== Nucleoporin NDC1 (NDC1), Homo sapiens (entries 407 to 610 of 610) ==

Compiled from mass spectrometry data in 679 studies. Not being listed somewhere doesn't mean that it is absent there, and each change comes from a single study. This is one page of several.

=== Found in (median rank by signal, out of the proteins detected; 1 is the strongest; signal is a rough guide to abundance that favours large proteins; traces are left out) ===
• synovial membrane; rank 4700 of 7000 (1 study)
• microglia; rank 4900 of 7200 (1 study)
• EBC-1 cells; rank 4900 of 7100 (1 study)
• head and neck squamous cell carcinoma tumor; rank 5700 of 9200 (1 study)
• glioblastoma cells; rank 5600 of 8700 (2 studies, 4400 to 6800)
• pancreatic tumor; rank 5600 of 8200 (2 studies, 5100 to 6200)

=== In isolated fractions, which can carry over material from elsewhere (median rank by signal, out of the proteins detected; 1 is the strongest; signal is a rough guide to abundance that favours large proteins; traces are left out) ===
• HEK293T cells, REEP5-positive ER membrane vesicles; rank 150 of 3700 (1 study)
• HEK293T cells, SEC61b-positive ER membrane vesicles; rank 240 of 1700 (1 study)
• lung adenocarcinoma cell lines, membranes; rank 380 of 2200 (1 study)
• PNT2 cells, membranes; rank 480 of 3000 (1 study)
• IMR-5 cells, plasma membrane; rank 590 of 4500 (1 study)
• RPE1 cells, chromatin; rank 660 of 4600 (1 study)
• SHEP21N cells, membranes; rank 560 of 3200 (1 study)
• metastatic melanoma tissue, extracellular vesicles; rank 800 of 6000 (1 study)
• HEK293 cells, polysome fractions 9-10; rank 600 of 2900 (1 study)
• HEK293T cells, microsomes; rank 960 of 6400 (1 study)
• HCT116 cells, nucleus; rank 850 of 3700 (2 studies, 600 to 1100)
• HEK293 cells, mitochondria; rank 1200 of 7000 (2 studies, 920 to 1500)
• ARH-77 cells, cell surface; rank 710 of 2500 (1 study)
• HEK293 cells, Sarkosyl-soluble fraction; rank 830 of 3300 (1 study)
• Caco-2 cells, membranes; rank 740 of 2600 (1 study)
• HEK293 cells, chromatin; rank 970 of 4500 (1 study)
• glioblastoma cells, mitochondria-associated membranes; rank 1300 of 7500 (1 study)
• Kelly cells, plasma membrane; rank 870 of 3400 (1 study)
• RS4;11 cells, cell surface; rank 790 of 2600 (1 study)
• RPMI 8226 cells, cell surface; rank 900 of 3400 (1 study)
• Huh7 cells, nucleus; rank 1000 of 4200 (1 study)
• NCCIT cells, membranes; rank 940 of 3400 (1 study)
• U2OS cells, chromatin; rank 920 of 3100 (1 study)
• naive pluripotent stem cells, chromatin; rank 1300 of 5600 (1 study)
• HEK293F cells, nucleus; rank 1300 of 5100 (1 study)
• PC-3 cells, membranes; rank 1300 of 4600 (1 study)
• fibroblasts, nucleus (Homo sapiens with Murine respirovirus); rank 1600 of 6600 (1 study)
• fibroblasts, nucleus; rank 1700 of 6600 (1 study)

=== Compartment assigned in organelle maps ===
• plasma membrane (UniProt gives nucleus and nuclear pore complex); HCC827 cells, NCI-H322 cells, U251 cells
• endoplasmic reticulum (UniProt gives nucleus and nuclear pore complex); HEK293 cells, THP-1 cells

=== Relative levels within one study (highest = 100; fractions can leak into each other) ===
• RS4;11 cells cell surface 100, BEL-1 cells cell surface 71, KOPN-8 cells cell surface 68, BV-173 cells cell surface 60, down to TOM-1 cells cell surface 27
• HL-60 cells 100, THP-1 cells 62, PLB-985 cells 51, UT-7 cells 46, down to OCI-AML3 cells 25
• KYSE-270 cells 100, SU.86.86 cells 77, TT cells 35, COR-L24 cells 32
• induced pluripotent stem cells 100, iPSC-derived endothelial cells 22, HUVEC 16
• stromal vascular fraction 100
• HPAC cells 100, Panc 10.05 cells 51, MIA PaCa-2 cells 46, AsPC-1 cells 44, down to PANC-1 cells 20
• CaOV3 cells 100, IGROV1 cells 90, A2780 cells 80, OVSAHO cells 79, down to SK-OV-3 cells 46
• fractions of neural stem cells: nucleus 100, whole 42, cytosol 19
• fractions of HEK293T cells: REEP5-positive ER membrane vesicles 100, microsomes 10, whole 4
• fractions of HEK293T cells: SEC61b-positive ER membrane vesicles 100, microsomes 16, whole 8
• fractions of MDA-MB-231 cells: motile vesicles 100, blebbisomes 75, large extracellular vesicles 54, small extracellular vesicles 10

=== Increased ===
• EBV infection (4 days) vs uninfected, in primary B cells isolated from human peripheral blood and cultured: 1.6x (n=3)
• EBV infection (7 days) vs uninfected, in primary B cells isolated from human peripheral blood and cultured: 1.6x (n=3)
• EBV infection (14 days) vs uninfected, in primary B cells isolated from human peripheral blood and cultured: 1.4x (n=3)
• EBV infection (28 days) vs uninfected, in primary B cells isolated from human peripheral blood and cultured: 1.5x (n=3)
• colon tumour vs non-tumour mucosa, in extracellular vesicles isolated from the interstitium of human colon tissue: 2.6x (n=10)
• Plasmax vs EMEM culture medium, in human CRL-1620 brain cancer cells: quantified only in Plasmax (n=3)
• cPDS vs untreated, in human HEK293T cells: 1.7x (n=5)
• Torin vs untreated, in quintuple ER-phagy receptor knockout, in day-12 induced neurons derived from human H9 embryonic stem cells: 1.4x (n=3)
• iPSC 201B7 vs parental dermal fibroblasts, in human induced pluripotent stem cells 201B7 vs human dermal fibroblasts HDF1388 in culture: 3x (n=3)
• day 4 of differentiation vs day 0 iPSCs, in human Ff-I01 iPSCs differentiated into hepatocyte-like cells in 2D culture: 1.6x (n=2)
• day 7 of differentiation vs day 0 iPSCs, in human Ff-I01 iPSCs differentiated into hepatocyte-like cells in 2D culture: 1.6x (n=3)
• day 11 of differentiation vs day 0 iPSCs, in human Ff-I01 iPSCs differentiated into hepatocyte-like cells in 2D culture: 1.5x (n=3)
• ATP6V1E1 knockdown vs non-targeting control, in lysosomes isolated by Lyso-IP from human K562 CRISPRi cells (total lysosomal extract): 1.7x (n=3)
• LNCaP prostate cancer cells vs benign RWPE-1 cells, both in MEM, in human LNCaP prostate cancer cells vs human RWPE-1 benign prostate epithelial cells: 1.5x (n=3)
• lung tumor vs normal tumor-adjacent tissue, in lung tissue of non-small cell lung cancer patients: 1.8x (n=25)
• day 10 vs day 1 of differentiation, without IGF1, in primary human myotubes differentiated in culture from skeletal muscle myoblasts in serum-free medium: 2.5x (n=4)
• day 10 vs day 1 of differentiation, with IGF1, in primary human myotubes differentiated in culture from skeletal muscle myoblasts in serum-free medium: 3x (n=4)
• 500 nM brequinar (7 days) vs DMSO, in human PaTu-8902 pancreatic cancer cells: 1.3x (n=3)
• heterozygous USP7 knockout vs wild type, undifferentiated, in human SH-SY5Y neuroblastoma cells: 1.7x (n=3)
• oxaliplatin vs untreated, both with OGT knockdown, in human SW620 colorectal cancer cells: 2.4x (n=3)
• CPSF6 knockdown vs non-silencing control, both at 37 °C, in human U-2 OS osteosarcoma cells: 1.7x (n=4)

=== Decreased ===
• bleomycin (60 ug/mL, 72 h) vs DMSO control, in human A549 lung adenocarcinoma cells: 1.6x (n=5)
• 24 h after induction vs uninduced, both DMSO vehicle, in chromatin fraction of human BLaER1 cells: 2x (n=3)
• day 43 vs day 0 of differentiation, in human cerebral organoids derived from stem cells: 1.4x (n=4)
• day 70 vs day 0 of differentiation, in human cerebral organoids derived from stem cells: 1.5x (n=4)
• day 120 vs day 0 of differentiation, in human cerebral organoids derived from stem cells: 1.6x (n=4)
• cortical organoids (IDMA medium) vs undifferentiated iPSCs, in 10-week cortical organoids differentiated from human induced pluripotent stem cells vs human induced pluripotent stem cells (UCLiOO017-A-1 line): 3x (n=3)
• cortical organoids (BrainPhys medium) vs undifferentiated iPSCs, in 10-week cortical organoids differentiated from human induced pluripotent stem cells vs human induced pluripotent stem cells (UCLiOO017-A-1 line): 2.7x (n=3)
• YRDC knockdown vs control knockdown, both in high threonine medium, in human GSC456 glioblastoma stem cells: 1.5x (n=4)
• indisulam (24 h) vs DMSO, in human HCT116 cells: 1.8x (n=6)
• chronic heat stress 39 °C for 4 days vs 37 °C, Hsp90α knockout, in human HEK293T cells: 1.5x (n=3)
• sodium butyrate (0.5 mM, 5 days) vs undifferentiated, in human HL-60 clone 15 cells: 1.7x (n=4)
• replicative senescent vs proliferative, in NP-40-insoluble fraction of human IMR90 lung fibroblasts: 1.5x (n=4)
• replicative senescent vs proliferative, both ATP-supplemented, in NP-40-insoluble fraction of human IMR90 lung fibroblasts: 1.6x (n=4)
• Inflachromene (5 days) vs untreated, in proliferative early-passage human IMR90 lung fibroblasts: 1.8x (n=3)
• DMAG-17 (3 days) vs untreated, in proliferative early-passage human IMR90 lung fibroblasts: 1.7x (n=3)
• serum starvation (0.01% FBS, 1 day) vs complete medium, in proliferative early-passage human IMR90 lung fibroblasts: 1.9x (n=3)
• induced hepatocytes vs iPSCs, both control, in induced hepatocytes differentiated from human iPSCs in culture vs human induced pluripotent stem cells: 2.6x (n=5)
• Ngn2-induced neurons (18 days) vs hiPSCs, in human hiPSC-derived Ngn2-induced neurons vs human hiPSCs: 2.6x (n=2)
• day 1 vs day 0 of neuronal differentiation, in H9 human embryonic stem cells differentiating into induced neurons by NGN2 induction: 1.4x (n=2)
• day 2 vs day 0 of neuronal differentiation, in H9 human embryonic stem cells differentiating into induced neurons by NGN2 induction: 1.5x (n=2)
• day 4 vs day 0 of neuronal differentiation, in H9 human embryonic stem cells differentiating into induced neurons by NGN2 induction: 2.1x (n=2)
• day 6 vs day 0 of neuronal differentiation, in H9 human embryonic stem cells differentiating into induced neurons by NGN2 induction: 2.3x (n=2); this study has 3 more such comparisons
• 9 days of differentiation vs undifferentiated iPSCs, in human iPSC-derived NGN2-induced glial-free excitatory neurons (igNeurons) differentiated from iPSCs: quantified only in iPSC day 0 (n=3)
• day 40 neurons vs undifferentiated iPSCs, in human iPSC-derived NGN2-induced glial-free excitatory neurons (igNeurons) differentiated from iPSCs: quantified only in iPSC day 0 (n=3)
• day 7 of neuronal induction vs undifferentiated iPSCs, in human iPSC-derived cells carrying doxycycline-inducible NGN2, cultured feeder-free: 2.5x (n=3)
• day 14 of neuronal induction vs undifferentiated iPSCs, in human iPSC-derived cells carrying doxycycline-inducible NGN2, cultured feeder-free: 2.3x (n=3)
• day 60 vs day 5 of maturation, wild type, in human iPSC-derived cardiomyocytes: 4x (n=3)
• day 60 vs day 5 of maturation, cTnC D65A mutant, in human iPSC-derived cardiomyocytes: 2.7x (n=3)
• iPSC-derived endothelial cells (day 21) vs undifferentiated iPSCs, in human iPSC-derived endothelial cells vs human induced pluripotent stem cells: 3.8x (n=3)
• day 17 of differentiation vs day 0, in human induced pluripotent stem cells differentiated into keratinocytes in culture: 1.7x (n=5)
• day 7 of neuronal differentiation vs undifferentiated iPSCs, in human KOLF2.1J iPSCs differentiated into neurons in culture: 1.5x (n=5)
• day 10 of neuronal differentiation vs undifferentiated iPSCs, in human KOLF2.1J iPSCs differentiated into neurons in culture: 2.4x (n=5)
• day 14 of neuronal differentiation vs undifferentiated iPSCs, in human KOLF2.1J iPSCs differentiated into neurons in culture: 2.7x (n=5)
• day 21 of neuronal differentiation vs undifferentiated iPSCs, in human KOLF2.1J iPSCs differentiated into neurons in culture: 2.5x (n=5)
• day 28 of neuronal differentiation vs undifferentiated iPSCs, in human KOLF2.1J iPSCs differentiated into neurons in culture: 3.1x (n=5)
• PMA vs untreated, in SNORD91A-inactivated cells, in human K562 cells with SNORD91A gene inactivated: 1.5x (n=4)
• differentiation day 3 (72 h) vs proliferating myoblasts (day -1), in immortalized human KM155C25 skeletal muscle satellite cells: 1.3x (n=3)
• differentiation day 4 (96 h) vs proliferating myoblasts (day -1), in immortalized human KM155C25 skeletal muscle satellite cells: 1.3x (n=3)
• 10 nM R1881 vs ethanol vehicle, in human LNCaP cells grown in charcoal-stripped serum medium: 1.8x (n=3)
• day 15 of differentiation vs day 0, wild type, in human LUHMES cells differentiated towards neurons in culture: 2.1x (n=3)
• CL1-5 cell line vs CL1-0 cell line, in membrane proteins from human lung adenocarcinoma cell lines: 2.1x (n=3)
• palbociclib (7 days) vs DMSO, in serum-containing medium, in human MDA-MB-231 breast cancer cells: 1.4x (n=2)
• doxycycline-induced EWSR1-FLI1 knockdown vs untreated, in human MHH-ES-1 Ewing sarcoma cells with doxycycline-inducible EWSR1-FLI1 shRNA: 1.7x (n=3)
• PRLX-93936 (500 nM, 6 h) vs DMSO, in human PANC-1 pancreatic cancer cells: 1.7x (n=2)
• PRLX-93936 (500 nM, 10 h) vs DMSO, in human PANC-1 pancreatic cancer cells: 1.5x (n=3)
• palbociclib 6 days vs 2 days, in human RPE1 cells arrested in G1 with palbociclib: 1.4x (n=3)
• palbociclib alone (enlarged) vs palbociclib plus Torin1 for 6 days, in human RPE1 cells arrested in G1 with palbociclib: 1.3x (n=3)

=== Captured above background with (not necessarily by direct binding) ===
• CAR-BirA BioID vs control construct, in streptavidin pull-downs from human 16HBE bronchial epithelial cells: quantified only in CAR-BirA (n=4)
• FLAG-SPSB1 pull-down vs empty vector pull-down, in anti-FLAG pull-downs from human 293FT cells: 2.4x (n=4)
• ARNTL pull-down vs IgG, enzalutamide-resistant 42D cells, in RIME pull-downs from human 42D enzalutamide-resistant prostate cancer cells: 3.1x (n=4)
• FLAG-PLIN5 pull-down vs FLAG-β-Gal pull-down, in anti-FLAG pull-downs from human AC16 cardiomyocytes: quantified only in PLIN5 wt IP (n=3)
• VU439 probe vs vehicle (DMSO), in streptavidin-enriched cross-linked proteins from doxycycline-inducible human CFBE41o- bronchial epithelial cells expressing F508del CFTR: quantified only in Probe (n=4)
• TurboID-KCNK3 pull-down vs YFP or empty-vector control, in streptavidin pull-downs of biotinylated proteins from human cells expressing TurboID constructs: 4.1x (n=4)
• x-alk-IAA probe with UV vs DMSO vehicle, in neutravidin pull-downs of clicked probe-labeled proteins from human epithelial cancer cells: quantified only in x-alk-IAA UV (n=4)
• x-alk-IAA probe with UV vs without UV, in neutravidin pull-downs of clicked probe-labeled proteins from human epithelial cancer cells: quantified only in x-alk-IAA UV (n=4)
• GFP-METTL9 pull-down vs GFP alone, in GFP-Trap pull-downs from human HEK-293 T-REx Flp-In cells: 13x (n=3)
• RNPS1 RRM-TurboID vs NLS-TurboID control, in streptavidin pull-downs of biotinylated proteins from human HEK293 Flp-In T-REx cells expressing FLAG-TurboID constructs: quantified only in RNPS1 RRM (n=4)
• PSMA4-miniTurbo pull-down vs miniTurbo-only control pull-down, both untreated, in streptavidin pull-downs of biotinylated proteins from human HEK293 (Flp-In T-REx) cells expressing PSMA4-miniTurbo vs streptavidin pull-downs of biotinylated proteins from human HEK293 (Flp-In T-REx) cells expressing miniTurbo alone: 2.3x (n=4)
• TurboID-CFTR WT pull-down vs non-transfected cells, in streptavidin pull-downs of biotinylated proteins from human HEK293 cells: 5.6x (n=4)
• SLC6A8 wild-type pull-down vs GFP alone, in Strep-Tactin pull-downs from human HEK293 Jump-In cells expressing Strep-HA tagged bait: quantified only in SLC6A8 WT (n=2)
• anti-CCT3 IP vs mock IgG IP, nuclear fraction, in pull-downs from the nuclear fraction of DSP-crosslinked human HEK293-F cells: quantified only in nucleus CCT3 (n=4)
• BmTyr with Cu labeling vs untransfected, in human HEK293T cells, nucleus proximity-labeling samples: quantified only in BmTyr Cu (n=3)
• FLAG-Nup50 (aa 1-120) pull-down vs empty vector, in anti-FLAG pull-downs from human HEK293T cells: quantified only in FLAG-Nup50 1-120 (n=3)
• APEX2-SEC12 vs APEX2 alone, in parental cells, in human 293T cells expressing APEX2 alone or APEX2-tagged ER exit site components: quantified only in PAR SEC12 (n=4)
• APEX2-SEC12 vs APEX2 alone, in TECPR2 mutant cells, in human 293T cells expressing APEX2 alone or APEX2-tagged ER exit site components: quantified only in MUT SEC12 (n=4)
• ZDHHC7(L57G) vs wild-type ZDHHC7, both labelled with 20-Bz probe, in probe-labelled, click-enriched proteins from human HEK293T cells overexpressing ZDHHC7: 3x (n=4)
• ARL6IP1 homodimer (V1-ARL6IP1/V2-ARL6IP1) pull-down vs Venus control, in GFP-Trap pull-downs from human HEK293T cells transiently expressing split-Venus constructs: quantified only in ARL6IP1 homodimer (n=3)
• ARL6IP1-FAM134B heterodimer (V1-ARL6IP1/V2-FAM134B) pull-down vs Venus control, in GFP-Trap pull-downs from human HEK293T cells transiently expressing split-Venus constructs: quantified only in Heterodimer (n=3)
• FAM134C homodimer pull-down vs Venus fragments alone, in anti-GFP pull-downs from human HEK293T cells transiently expressing split-Venus fragments: quantified only in FAM134C homodimer (n=3)
• FAM134B BiCAP pull-down vs control vector pull-down, in anti-GFP BiCAP pull-downs from human HEK293T cells co-expressing V1 and V2 constructs: 9.3x (n=3)
• FAM134B BiCAP pull-down vs control vector pull-down, both with Torin 1, in anti-GFP BiCAP pull-downs from human HEK293T cells co-expressing V1 and V2 constructs: 8.2x (n=3)
• TRMT112-BirA* pull-down vs BirA* alone, in BioID streptavidin pull-downs from human HEK293T cells: 2.6x (n=5)
• TRMT112-BirA* pull-down vs eGFP-BirA*, in BioID streptavidin pull-downs from human HEK293T cells: 2.7x (n=5)
• SFB-FAM134B pull-down vs SFB-empty pull-down, both with non-targeting siRNA, in pull-downs of SFB-tagged proteins from human HEK293T cells: quantified only in FAM134B NT (n=3)
• with hydroxylamine vs without hydroxylamine, in acyl-biotin exchange pull-downs from human HEK293T cells: 4x (n=2)
• PLD3-FLAG pull-down vs untagged PLD3 control, in anti-FLAG pull-downs from human HEK293T cells co-expressing PLD3 and FICD: 22x (n=3)
• IRE1α-TurboID vs V5-TurboID control, both with DMSO, in streptavidin pull-downs of biotinylated proteins from human HMC-1.2 mast cell leukemia cells expressing IRE1α-TurboID vs streptavidin pull-downs of biotinylated proteins from human HMC-1.2 mast cell leukemia cells expressing V5-TurboID: quantified only in IRE1a DMSO (n=3)
• IRE1α-TurboID vs V5-TurboID control, both with tunicamycin, in streptavidin pull-downs of biotinylated proteins from human HMC-1.2 mast cell leukemia cells expressing IRE1α-TurboID vs streptavidin pull-downs of biotinylated proteins from human HMC-1.2 mast cell leukemia cells expressing V5-TurboID: 11x (n=3)
• IRE1β-TurboID vs V5-TurboID control, both with DMSO, in streptavidin pull-downs of biotinylated proteins from human HMC-1.2 mast cell leukemia cells expressing IRE1β-TurboID vs streptavidin pull-downs of biotinylated proteins from human HMC-1.2 mast cell leukemia cells expressing V5-TurboID: quantified only in IRE1b DMSO (n=3)
• IRE1β-TurboID vs V5-TurboID control, both with tunicamycin, in streptavidin pull-downs of biotinylated proteins from human HMC-1.2 mast cell leukemia cells expressing IRE1β-TurboID vs streptavidin pull-downs of biotinylated proteins from human HMC-1.2 mast cell leukemia cells expressing V5-TurboID: 9.4x (n=3)
• APH1A-miniTurbo pull-down vs GFP-miniTurbo, both DMSO, in streptavidin pull-downs of miniTurbo proximity labelling in human KBM7 cells: 5.6x (n=3)
• ARNTL pull-down vs IgG, cells in FBS, in RIME pull-downs from human LNCaP prostate cancer cells: 2.8x (n=4)
• ARNTL pull-down vs IgG, cells treated with enzalutamide for 48 h, in RIME pull-downs from human LNCaP prostate cancer cells: 2.5x (n=4)
• Flag-UBL3 pull-down vs Flag empty vector, in anti-FLAG pull-downs from human MDA-MB-231 cells: 7.2x (n=3)
• Flag-UBL3 pull-down vs Flag-UBL3 C113/114A mutant pull-down, in anti-FLAG pull-downs from human MDA-MB-231 cells: 6.1x (n=3)
• HILPDA-TurboID pull-down vs NES-TurboID pull-down, in streptavidin pull-downs from human RCC4 clear cell renal carcinoma cells expressing TurboID fusions: 3.6x (n=2)
• probe 1 vs Navtemadlin alone without probe, in streptavidin-enriched proteins from human SJSA-1 cells photo-crosslinked with clickable probes: quantified only in Probe 1 (n=4)
• probe 2 vs Navtemadlin alone without probe, in streptavidin-enriched proteins from human SJSA-1 cells photo-crosslinked with clickable probes: quantified only in Probe 2 (n=4)
• OB-b3 probe (1 µM) vs null probe (20 µM), in biotin-azide Neutravidin pull-downs of photo-crosslinked probe-labelled proteins from human SJSA-1 cells: quantified only in OB-b3 probe (n=4)
• OP-1 probe (10 µM) vs null probe (20 µM), in biotin-azide Neutravidin pull-downs of photo-crosslinked probe-labelled proteins from human SJSA-1 cells: quantified only in OP-1 probe (n=4)
• PP-2 probe (5 µM) vs null probe (20 µM), in biotin-azide Neutravidin pull-downs of photo-crosslinked probe-labelled proteins from human SJSA-1 cells: quantified only in PP-2 probe (n=4)
• OB-b3 probe vs parent compound OB-b alone, in streptavidin-type (NeutrAvidin) enrichment of probe-labelled proteins from human SJSA-1 cells: quantified only in probe (n=4)
• probe PP-2 vs parent compound without probe, in biotin-neutravidin enrichments of photo-crosslinked, clicked proteins from human SJSA-1 osteosarcoma cells: quantified only in probe (n=4)
• Env BioID vs negative control, in BioID proximity-labelled proteins from human T-REx HEK293 cells: 21x (n=4)
• NS2A BioID vs negative control, in BioID proximity-labelled proteins from human T-REx HEK293 cells: 34x (n=3)
• NS2B BioID vs negative control, in BioID proximity-labelled proteins from human T-REx HEK293 cells: 26x (n=4)
• NS4A BioID vs negative control, in BioID proximity-labelled proteins from human T-REx HEK293 cells: 65x (n=4); this study has 2 more such comparisons

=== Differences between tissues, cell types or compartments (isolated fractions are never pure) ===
• nucleus vs cytosol, resting cells, in Homo sapiens CD4+ T cells: 5.4x higher (n=3)
• isolated cerebral vessels vs bulk cortical tissue, in cortical brain tissue of healthy adult humans: 22x higher (n=4)
• nucleus vs cytoplasm in mock-infected cells, in Homo sapiens cultured cells: 4.5x higher (n=4)
• fibroblasts vs iPSCs, in Homo sapiens: 2.9x lower (n=3)
• foreskin fibroblasts vs H9 embryonic stem cells, in Homo sapiens: 1.5x lower (n=3)
• foreskin fibroblasts vs HS980 embryonic stem cells, in Homo sapiens: 1.6x lower (n=3)
• nuclear vs cytoplasmic fraction, mock-infected, in Homo sapiens foreskin fibroblasts: 8.4x higher (n=3)
• nuclear fraction vs cytoplasmic fraction, in Homo sapiens HEK293F cells: 4.1x higher (n=4)
• microsomes vs cell lysate, in human HEK293T cells expressing cleavable epitope-tagged REEP5: 2.6x higher (n=3)
• HUVECs vs iPSCs, in Homo sapiens: 6.1x lower (n=3)
• MoVes vs small EVs, in extracellular vesicles from human MDA-MB-231 breast cancer cells: 10x higher (n=3)
• nucleus vs whole cell input, in human neural stem cells: 2.1x higher (n=4)
• nucleus vs cytosol, in human neural stem cells: 5.2x higher (n=4)
• RKO cells vs iPSCs, in Homo sapiens: 2.8x lower (n=3)
• RS4;11 B-ALL cells vs EBV B lymphoblastoid cells, in Homo sapiens cell surface: 2.6x higher (n=3)

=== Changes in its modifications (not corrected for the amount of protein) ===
• K430 acetylation (Q9BTX1): KANSL2 knockout vs wild type, in human JJN3 multiple myeloma cells: 1.7x lower (n=4)
• S406 phosphorylation (Q9BTX1): Salmonella infection (30 min) vs uninfected, in human HCT116 cells: 1.6x higher (n=3)
• S406 phosphorylation (Q9BTX1): USP7 inhibitor (4 h) vs untreated, in human retinal pigment epithelial cells: 1.4x lower (n=2)
• S406 phosphorylation (Q9BTX1): DYRK1B-SFB overexpression (doxycycline, 36 h) vs DYRK1B control line, in human RPE1 epithelial cells: 2.3x lower (n=2)
• S406 phosphorylation (Q9BTX1): DYRK1A(WT)-SFB overexpression vs parental, in human RPE-1 retinal pigment epithelial cells: 1.8x lower (n=4)
• S406 phosphorylation (Q9BTX1): kinase-dead DYRK1A(K188R)-SFB vs wild-type DYRK1A-SFB overexpression, in human RPE-1 retinal pigment epithelial cells: 1.6x higher (n=4)
• S436 phosphorylation (Q9BTX1): vvDD-IL2 vaccinia virus infection vs mock, in human PANC-1 pancreatic carcinoma cells: 1.8x lower (n=4)
• S471 phosphorylation (Q9BTX1): cisplatin for 24 h vs untreated, V5-CT45 cells, in human OVCAR5 ovarian cancer cells: 1.9x higher (n=4)
• S474 phosphorylation (Q9BTX1): 10% serum (10 min) vs untreated, in human cardiac myocytes (HCM) in culture: 1.7x lower (n=4)
• S474 phosphorylation (Q9BTX1): 10% serum (10 min) vs untreated, in human DLD-1 cells: 1.6x lower (n=4)
• S474 phosphorylation (Q9BTX1): 10% serum (10 min) vs untreated, in human HaCaT cells: 1.8x lower (n=4)
• S474 phosphorylation (Q9BTX1): Salmonella infection (30 min) vs uninfected, in human HCT116 cells: 1.9x lower (n=3)
• S516 phosphorylation (Q9BTX1): USP7 inhibitor (4 h) vs untreated, in human retinal pigment epithelial cells: 2.3x higher (n=2)
• S516 phosphorylation (Q9BTX1): okadaic acid vs untreated, in human retinal pigment epithelial cells: 1.8x higher (n=3)
• T410 phosphorylation (Q9BTX1): 30 min anti-IgM stimulation vs unstimulated, both with DMSO solvent, in human BL-2 Burkitt lymphoma cells: 1.6x lower (n=2)
• T414 phosphorylation (Q9BTX1): HBSS starvation (1 h) vs fed DMEM, in human A549 cells: 1.6x lower (n=6)
• T414 phosphorylation (Q9BTX1): 30 min anti-IgM stimulation vs unstimulated, both with DMSO solvent, in human BL-2 Burkitt lymphoma cells: 1.4x lower (n=2)
• T414 phosphorylation (Q9BTX1): MRTX1257 (24 h) vs DMSO, in human MIA PaCa-2 pancreatic cancer cells: 1.3x lower (n=4)
• T414 phosphorylation (Q9BTX1): vvDD-IL2 vaccinia virus infection vs mock, in human PANC-1 pancreatic carcinoma cells: 1.4x lower (n=4)
• T414 phosphorylation (Q9BTX1): 4 days vs 0 min of differentiation, in human pluripotent stem cells differentiating into cerebral organoids: 1.5x lower (n=4)
• T414 phosphorylation (Q9BTX1): 8 days vs 0 min of differentiation, in human pluripotent stem cells differentiating into cerebral organoids: 1.4x lower (n=4)
• T414 phosphorylation (Q9BTX1): 10 µM ALGERNON (72 h) vs untreated, in human U251 glioblastoma cells: 2x higher (n=4)
• T440 phosphorylation (Q9BTX1): 10% serum (10 min) vs untreated, in human HaCaT cells: 2.8x lower (n=4)
• T440 and/or S445 and/or T449 phosphorylation (Q9BTX1): cisplatin for 24 h vs untreated, V5-CT45 cells, in human OVCAR5 ovarian cancer cells: quantified only in CT45 cisplatin 24h (n=4)